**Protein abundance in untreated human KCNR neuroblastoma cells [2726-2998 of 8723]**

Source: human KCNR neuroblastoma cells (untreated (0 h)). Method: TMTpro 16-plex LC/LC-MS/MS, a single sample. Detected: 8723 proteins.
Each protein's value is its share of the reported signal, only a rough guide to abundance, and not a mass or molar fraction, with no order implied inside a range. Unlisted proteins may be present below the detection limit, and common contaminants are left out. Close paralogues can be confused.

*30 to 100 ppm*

| gene | protein id | protein name |
| --- | --- | --- |
| A0A142I7X2 | A0A142I7X2 | NUP98/PHF23 fusion 2 protein |
| AAK1 | Q2M2I8 | AP2-associated protein kinase 1 |
| AASDHPPT | Q9NRN7 | L-aminoadipate-semialdehyde dehydrogenase-phosphopantetheinyl transferase |
| ABCC4 | O15439 | ATP-binding cassette sub-family C member 4 |
| ABT1 | Q9ULW3 | Activator of basal transcription 1 |
| ACTR3B | Q9P1U1 | Actin-related protein 3B |
| AGO2 | Q9UKV8 | Protein argonaute-2 |
| AGPAT3 | Q9NRZ7 | 1-acyl-sn-glycerol-3-phosphate acyltransferase gamma |
| AK4 | P27144 | Adenylate kinase 4, mitochondrial |
| AKAP8 | O43823 | A-kinase anchor protein 8 |
| ANKFY1 | Q9P2R3 | Rabankyrin-5 |
| ANLN | Q9NQW6 | Anillin |
| AP3S1 | Q92572 | AP-3 complex subunit sigma-1 |
| ARB2A | Q8WUF8 | Cotranscriptional regulator ARB2A |
| ARHGAP17 | Q68EM7 | Rho GTPase-activating protein 17 |
| ARHGEF40 | Q8TER5 | Rho guanine nucleotide exchange factor 40 |
| ARID4B | Q4LE39 | AT-rich interactive domain-containing protein 4B |
| ARPC1B | O15143 | Actin-related protein 2/3 complex subunit 1B |
| ARVCF | O00192 | Splicing regulator ARVCF |
| ATP11A | P98196 | Phospholipid-transporting ATPase IH |
| ATP11C | Q8NB49 | Phospholipid-transporting ATPase IG |
| AVL9 | Q8NBF6 | Late secretory pathway protein AVL9 homolog |
| B3GLCT | Q6Y288 | Beta-1,3-glucosyltransferase |
| B4E1U3 | B4E1U3 | cDNA FLJ52216, highly similar to Actin-like protein 3 |
| B7Z977 | B7Z977 | cDNA FLJ55568, highly similar to Rho/Rac guanine nucleotide exchange factor 2 |
| BCAS2 | O75934 | Pre-mRNA-splicing factor SPF27 |
| BCHE | P06276 | Cholinesterase |
| BMPR2 | Q13873 | Bone morphogenetic protein receptor type-2 |
| BPNT1 | O95861 | 3'(2'),5'-bisphosphate nucleotidase 1 |
| BRD2 | P25440 | Bromodomain-containing protein 2 |
| BRD3 | Q15059 | Bromodomain-containing protein 3 |
| BRIX1 | Q8TDN6 | Ribosome biogenesis protein BRX1 homolog |
| BTAF1 | O14981 | TATA-binding protein-associated factor 172 |
| C8orf33 | Q9H7E9 | UPF0488 protein C8orf33 |
| CAMSAP1 | Q5T5Y3 | Calmodulin-regulated spectrin-associated protein 1 |
| CAPN1 | P07384 | Calpain-1 catalytic subunit |
| CARS1 | P49589 | Cysteine--tRNA ligase, cytoplasmic |
| CC2D1A | Q6P1N0 | Coiled-coil and C2 domain-containing protein 1A |
| CDC40 | O60508 | Pre-mRNA-processing factor 17 |
| CDK5RAP1 | Q96SZ6 | Mitochondrial tRNA methylthiotransferase CDK5RAP1 |
| CDS2 | O95674 | Phosphatidate cytidylyltransferase 2 |
| CENPB | P07199 | Major centromere autoantigen B |
| CENPC | Q03188 | Centromere protein C |
| CENPC_68411093_781aa | CENPC_68411093_781aa |  |
| CEP131 | Q9UPN4 | Centrosomal protein of 131 kDa |
| CHD7 | Q9P2D1 | Chromodomain-helicase-DNA-binding protein 7 |
| CHD8 | Q9HCK8 | Chromodomain-helicase-DNA-binding protein 8 |
| CHEK1 | O14757 | Serine/threonine-protein kinase Chk1 |
| CHN1 | P15882 | N-chimaerin |
| CLGN | O14967 | Calmegin |
| COG5 | Q9UP83 | Conserved oligomeric Golgi complex subunit 5 |
| COG6 | Q9Y2V7 | Conserved oligomeric Golgi complex subunit 6 |
| COG7 | P83436 | Conserved oligomeric Golgi complex subunit 7 |
| COL2A1 | P02458 | Collagen alpha-1(II) chain |
| COPS3 | Q9UNS2 | COP9 signalosome complex subunit 3 |
| COPS5 | Q92905 | COP9 signalosome complex subunit 5 |
| COQ8A | Q8NI60 | Atypical kinase COQ8A, mitochondrial |
| COQ9 | O75208 | Ubiquinone biosynthesis protein COQ9, mitochondrial |
| CREBBP | Q92793 | CREB-binding protein |
| CSNK2A2 | P19784 | Casein kinase II subunit alpha' |
| CTR9 | Q6PD62 | RNA polymerase-associated protein CTR9 homolog |
| CTSA | P10619 | Lysosomal protective protein |
| CTTNBP2NL | Q9P2B4 | CTTNBP2 N-terminal-like protein |
| CWC27 | Q6UX04 | Spliceosome-associated protein CWC27 homolog |
| CYRIB | Q9NUQ9 | CYFIP-related Rac1 interactor B |
| DAG1 | Q14118 | Dystroglycan 1 |
| DDX51 | Q8N8A6 | ATP-dependent RNA helicase DDX51 |
| DENND5A | Q6IQ26 | DENN domain-containing protein 5A |
| DERA | Q9Y315 | Deoxyribose-phosphate aldolase |
| DHX33 | Q9H6R0 | ATP-dependent RNA helicase DHX33 |
| DICER1 | Q9UPY3 | Endoribonuclease Dicer |
| DKFZp313C0640 | Q658P7 | 2-oxoisovalerate dehydrogenase subunit alpha |
| DKFZp434N101 | Q9UFY1 | Phosphoinositide phospholipase C |
| DMAC2L | Q99766 | ATP synthase subunit s, mitochondrial |
| DNAJA3 | Q96EY1 | DnaJ homolog subfamily A member 3, mitochondrial |
| DNAJC12 | Q9UKB3 | DnaJ homolog subfamily C member 12 |
| DNAJC17 | Q9NVM6 | DnaJ homolog subfamily C member 17 |
| DVL2 | O14641 | Segment polarity protein dishevelled homolog DVL-2 |
| E9PSI1 | E9PSI1 | Transmembrane 9 superfamily member |
| EGLN1 | Q9GZT9 | Egl nine homolog 1 |
| EIF2D | P41214 | Eukaryotic translation initiation factor 2D |
| EIF4ENIF1 | Q9NRA8 | Eukaryotic translation initiation factor 4E transporter |
| ELAC2 | Q9BQ52 | Zinc phosphodiesterase ELAC protein 2 |
| ENDOG | Q14249 | Endonuclease G, mitochondrial |
| ENSA | O43768 | Alpha-endosulfine |
| EP300 | Q09472 | Histone acetyltransferase p300 |
| ERAL1 | O75616 | GTPase Era, mitochondrial |
| ETHE1 | O95571 | Persulfide dioxygenase ETHE1, mitochondrial |
| FABP6 | P51161 | Gastrotropin |
| FAF1 | Q9UNN5 | FAS-associated factor 1 |
| FAM107B | Q9H098 | Protein FAM107B |
| FAM21B_47894589_1238aa | FAM21B_47894589_1238aa |  |
| FKBP10 | Q96AY3 | Peptidyl-prolyl cis-trans isomerase FKBP10 |
| FKBP7 | Q9Y680 | Peptidyl-prolyl cis-trans isomerase FKBP7 |
| FSAF1 | Q8NDD1 | 40S small subunit processome assembly factor 1 |
| GABPB1 | Q06547 | GA-binding protein subunit beta-1 |
| GET3 | O43681 | ATPase GET3 |
| GK5 | Q6ZS86 | Glycerol kinase 5 |
| GLCCI1 | Q86VQ1 | Glucocorticoid-induced transcript 1 protein |
| GMPR2 | Q9P2T1 | GMP reductase 2 |
| GRSF1 | Q12849 | G-rich sequence factor 1 |
| GSE1 | Q14687 | Genetic suppressor element 1 |
| GTF3C3 | Q9Y5Q9 | General transcription factor 3C polypeptide 3 |
| GTF3C4 | Q9UKN8 | General transcription factor 3C polypeptide 4 |
| GYG1 | P46976 | Glycogenin-1 |
| HACD3 | Q9P035 | Very-long-chain (3R)-3-hydroxyacyl-CoA dehydratase 3 |
| HAUS2 | Q9NVX0 | HAUS augmin-like complex subunit 2 |
| HBS1L | Q9Y450 | HBS1-like protein |
| HEBP1 | Q9NRV9 | Heme-binding protein 1 |
| HECTD4 | Q9Y4D8 | Probable E3 ubiquitin-protein ligase HECTD4 |
| HIBCH | Q6NVY1 | 3-hydroxyisobutyryl-CoA hydrolase, mitochondrial |
| HMGB3 | O15347 | High mobility group protein B3 |
| HSD17B11 | Q8NBQ5 | Estradiol 17-beta-dehydrogenase 11 |
| HSD17B12 | Q53GQ0 | Very-long-chain 3-oxoacyl-CoA reductase |
| IFT81 | Q8WYA0 | Intraflagellar transport protein 81 homolog |
| IGF2R | P11717 | Cation-independent mannose-6-phosphate receptor |
| INTS11 | Q5TA45 | Integrator complex subunit 11 |
| INTS7 | Q9NVH2 | Integrator complex subunit 7 |
| ISOC2 | Q96AB3 | Isochorismatase domain-containing protein 2 |
| KANK3 | Q6NY19 | KN motif and ankyrin repeat domain-containing protein 3 |
| KDM1B | Q8NB78 | Lysine-specific histone demethylase 2 |
| KDM3B | Q7LBC6 | Lysine-specific demethylase 3B |
| KGD4 | P82909 | Alpha-ketoglutarate dehydrogenase component 4 |
| KIF13B | Q9NQT8 | Kinesin-like protein KIF13B |
| KIF22 | Q14807 | Kinesin-like protein KIF22 |
| KLC4 | Q9NSK0 | Kinesin light chain 4 |
| KNTC1 | P50748 | Kinetochore-associated protein 1 |
| LAMB1 | P07942 | Laminin subunit beta-1 |
| LIMS1 | P48059 | LIM and senescent cell antigen-like-containing domain protein 1 |
| LLGL1 | Q15334 | Lethal(2) giant larvae protein homolog 1 |
| LMF2 | Q9BU23 | Lipase maturation factor 2 |
| LRRC47 | Q8N1G4 | Leucine-rich repeat-containing protein 47 |
| LRRFIP1 | Q32MZ4 | Leucine-rich repeat flightless-interacting protein 1 |
| MAGI1 | Q96QZ7 | Membrane-associated guanylate kinase, WW and PDZ domain-containing protein 1 |
| MANF | P55145 | Mesencephalic astrocyte-derived neurotrophic factor |
| MAP4K5 | Q9Y4K4 | Mitogen-activated protein kinase kinase kinase kinase 5 |
| MAX | P61244 | Protein max |
| MBD2 | Q9UBB5 | Methyl-CpG-binding domain protein 2 |
| MBLAC2 | Q68D91 | Acyl-coenzyme A thioesterase MBLAC2 |
| MBOAT7 | Q96N66 | Membrane-bound acylglycerophosphatidylinositol O-acyltransferase MBOAT7 |
| MED18 | Q9BUE0 | Mediator of RNA polymerase II transcription subunit 18 |
| MEPCE | Q7L2J0 | 7SK snRNA methylphosphate capping enzyme |
| MON2 | Q7Z3U7 | Protein MON2 homolog |
| MRPL15 | Q9P015 | Large ribosomal subunit protein uL15m |
| MRPL38 | Q96DV4 | Large ribosomal subunit protein mL38 |
| MRPS5 | P82675 | Small ribosomal subunit protein uS5m |
| MRPS9 | P82933 | Small ribosomal subunit protein uS9m |
| MSH3 | P20585 | DNA mismatch repair protein Msh3 |
| MTOR | P42345 | Serine/threonine-protein kinase mTOR |
| MYO6 | Q9UM54 | Unconventional myosin-VI |
| MYO9B | Q13459 | Unconventional myosin-IXb |
| NAE1 | Q13564 | NEDD8-activating enzyme E1 regulatory subunit |
| NCAPD3 | P42695 | Condensin-2 complex subunit D3 |
| NCAPG2 | Q86XI2 | Condensin-2 complex subunit G2 |
| NFKBIE | O00221 | NF-kappa-B inhibitor epsilon |
| NIPSNAP1 | Q9BPW8 | Protein NipSnap homolog 1 |
| NIT1 | Q86X76 | Deaminated glutathione amidase |
| NKRF | O15226 | NF-kappa-B-repressing factor |
| NMD3 | Q96D46 | 60S ribosomal export protein NMD3 |
| NOL8 | Q76FK4 | Nucleolar protein 8 |
| NPAT | Q14207 | Protein NPAT |
| NSD2 | O96028 | Histone-lysine N-methyltransferase NSD2 |
| NUDT1 | P36639 | Oxidized purine nucleoside triphosphate hydrolase |
| NUDT12 | Q9BQG2 | NAD-capped RNA hydrolase NUDT12 |
| NUP107 | P57740 | Nuclear pore complex protein Nup107 |
| NUP205 | Q92621 | Nuclear pore complex protein Nup205 |
| NVL | O15381 | Nuclear valosin-containing protein-like |
| P4HA2 | O15460 | Prolyl 4-hydroxylase subunit alpha-2 |
| PAAF1 | Q9BRP4 | Proteasomal ATPase-associated factor 1 |
| PARD3 | Q8TEW0 | Partitioning defective 3 homolog |
| PDE12 | Q6L8Q7 | 2',5'-phosphodiesterase 12 |
| PDLIM5 | Q96HC4 | PDZ and LIM domain protein 5 |
| PEA15 | Q15121 | Astrocytic phosphoprotein PEA-15 |
| PHF14 | O94880 | PHD finger protein 14 |
| PHLDB1 | Q86UU1 | Pleckstrin homology-like domain family B member 1 |
| PHPT1 | Q9NRX4 | 14 kDa phosphohistidine phosphatase |
| PIN1 | Q13526 | Peptidyl-prolyl cis-trans isomerase NIMA-interacting 1 |
| PLEKHA6 | A0A1B0GUN5 | Pleckstrin homology domain-containing family A member 6 |
| PLEKHO1 | Q53GL0 | Pleckstrin homology domain-containing family O member 1 |
| PMM2 | O15305 | Phosphomannomutase 2 |
| PNP | P00491 | Purine nucleoside phosphorylase |
| POU2F1 | P14859 | POU domain, class 2, transcription factor 1 |
| POU2F3 | Q9UKI9 | POU domain, class 2, transcription factor 3 |
| PPP1R12B | O60237 | Protein phosphatase 1 regulatory subunit 12B |
| PPP1R14A | Q96A00 | Protein phosphatase 1 regulatory subunit 14A |
| PPP2R2B | Q00005 | Serine/threonine-protein phosphatase 2A 55 kDa regulatory subunit B beta isoform |
| PPP6C | O00743 | Serine/threonine-protein phosphatase 6 catalytic subunit |
| PPWD1 | Q96BP3 | Peptidylprolyl isomerase domain and WD repeat-containing protein 1 |
| PREP | P48147 | Prolyl endopeptidase |
| PRKAR1A | P10644 | cAMP-dependent protein kinase type I-alpha regulatory subunit |
| PRR36 | Q9H6K5 | Proline-rich protein 36 |
| PSD3 | Q9NYI0 | PH and SEC7 domain-containing protein 3 |
| PSMD10 | O75832 | 26S proteasome non-ATPase regulatory subunit 10 |
| PTK7 | Q13308 | Inactive tyrosine-protein kinase 7 |
| PTRHD1 | Q6GMV3 | Putative peptidyl-tRNA hydrolase PTRHD1 |
| PURB | Q96QR8 | Transcriptional regulator protein Pur-beta |
| PYM1 | Q9BRP8 | Partner of Y14 and mago |
| RAB24 | Q969Q5 | Ras-related protein Rab-24 |
| RABGAP1 | Q9Y3P9 | Rab GTPase-activating protein 1 |
| RANBP3 | Q9H6Z4 | Ran-binding protein 3 |
| RBM19 | Q9Y4C8 | Probable RNA-binding protein 19 |
| REV1 | Q9UBZ9 | DNA repair protein REV1 |
| RFC5 | P40937 | Replication factor C subunit 5 |
| RHOT2 | Q8IXI1 | Mitochondrial Rho GTPase 2 |
| RNGTT | O60942 | mRNA-capping enzyme |
| RP2 | O75695 | Protein XRP2 |
| RPL7L1 | Q6DKI1 | Ribosomal protein uL30-like |
| RPP38 | P78345 | Ribonuclease P protein subunit p38 |
| RPS27 | P42677 | Small ribosomal subunit protein eS27 |
| RPS6KA3 | P51812 | Ribosomal protein S6 kinase alpha-3 |
| RRM2 | P31350 | Ribonucleoside-diphosphate reductase subunit M2 |
| RSU1 | Q15404 | Ras suppressor protein 1 |
| SAMD1 | Q6SPF0 | Sterile alpha motif domain-containing protein 1 |
| SBF1 | O95248 | Myotubularin-related protein 5 |
| SCML2 | Q9UQR0 | Sex comb on midleg-like protein 2 |
| SEC24C | P53992 | Protein transport protein Sec24C |
| SIR2 | A7VJH3 | Silent information regulator 2 |
| SIRT2 | Q8IXJ6 | NAD-dependent protein deacetylase sirtuin-2 |
| SLC27A4 | Q6P1M0 | Long-chain fatty acid transport protein 4 |
| SMAD9 | O15198 | Mothers against decapentaplegic homolog 9 |
| SMAP | O00193 | Small acidic protein |
| SMARCD2 | Q92925 | SWI/SNF-related matrix-associated actin-dependent regulator of chromatin subfamily D member 2 |
| SMC6 | Q96SB8 | Structural maintenance of chromosomes protein 6 |
| SMPD4 | Q9NXE4 | Sphingomyelin phosphodiesterase 4 |
| SMYD3 | Q9H7B4 | Histone-lysine N-methyltransferase SMYD3 |
| SNAP29 | O95721 | Synaptosomal-associated protein 29 |
| SNRPC | P09234 | U1 small nuclear ribonucleoprotein C |
| SNX30 | Q5VWJ9 | Sorting nexin-30 |
| SNX4 | O95219 | Sorting nexin-4 |
| SRP9 | P49458 | Signal recognition particle 9 kDa protein |
| SRPRB | Q9Y5M8 | Signal recognition particle receptor subunit beta |
| STAC_36421874_489aa | STAC_36421874_489aa |  |
| STAT1 | P42224 | Signal transducer and activator of transcription 1-alpha/beta |
| STAU2 | Q9NUL3 | Double-stranded RNA-binding protein Staufen homolog 2 |
| SUN1 | A0A146IHP0 | SUN domain-containing protein 1 |
| SYNPO | Q8N3V7 | Synaptopodin |
| TBC1D23 | Q9NUY8 | TBC1 domain family member 23 |
| TGFBRAP1 | Q8WUH2 | Transforming growth factor-beta receptor-associated protein 1 |
| THEM6 | Q8WUY1 | Protein THEM6 |
| THNSL1 | Q8IYQ7 | Threonine synthase-like 1 |
| TJP1 | Q07157 | Tight junction protein 1 |
| TLK1 | Q9UKI8 | Serine/threonine-protein kinase tousled-like 1 |
| TM9SF4 | Q92544 | Transmembrane 9 superfamily member 4 |
| TMTC3 | Q6ZXV5 | Protein O-mannosyl-transferase TMTC3 |
| TMTC4 | Q5T4D3 | Protein O-mannosyl-transferase TMTC4 |
| TTC4 | O95801 | Tetratricopeptide repeat protein 4 |
| TUBG1 | P23258 | Tubulin gamma-1 chain |
| UBE2C | O00762 | Ubiquitin-conjugating enzyme E2 C |
| UBE2K | P61086 | Ubiquitin-conjugating enzyme E2 K |
| UBE3C | Q15386 | Ubiquitin-protein ligase E3C |
| UBQLN4 | Q9NRR5 | Ubiquilin-4 |
| UHRF1 | Q96T88 | E3 ubiquitin-protein ligase UHRF1 |
| UPF3B | Q9BZI7 | Regulator of nonsense transcripts 3B |
| USP4 | Q13107 | Ubiquitin carboxyl-terminal hydrolase 4 |
| UTP14C | Q5TAP6 | U3 small nucleolar RNA-associated protein 14 homolog C |
| UTP6 | Q9NYH9 | U3 small nucleolar RNA-associated protein 6 homolog |
| VAMP7 | P51809 | Vesicle-associated membrane protein 7 |
| VPS26A | O75436 | Vacuolar protein sorting-associated protein 26A |
| VPS50 | Q96JG6 | Syndetin |
| WASF1 | Q92558 | Actin-binding protein WASF1 |
| WASHC2A | Q641Q2 | WASH complex subunit 2A |
| WASHC2C | Q9Y4E1 | WASH complex subunit 2C |
| WASHC5 | Q12768 | WASH complex subunit 5 |
| WDR81 | Q562E7 | WD repeat-containing protein 81 |
| WDR89 | Q96FK6 | WD repeat-containing protein 89 |
| WIPI2 | Q9Y4P8 | WD repeat domain phosphoinositide-interacting protein 2 |
| WNK4 | Q96J92 | Serine/threonine-protein kinase WNK4 |
| YME1L1 | Q96TA2 | ATP-dependent zinc metalloprotease YME1L1 |
| YTHDC1 | Q96MU7 | YTH domain-containing protein 1 |
| YTHDC1_69215569_760aa | YTHDC1_69215569_760aa |  |
| ZCCHC3 | Q9NUD5 | Zinc finger CCHC domain-containing protein 3 |
| ZFHX3 | Q15911 | Zinc finger homeobox protein 3 |
| ZMYND8 | Q9ULU4 | MYND-type zinc finger-containing chromatin reader ZMYND8 |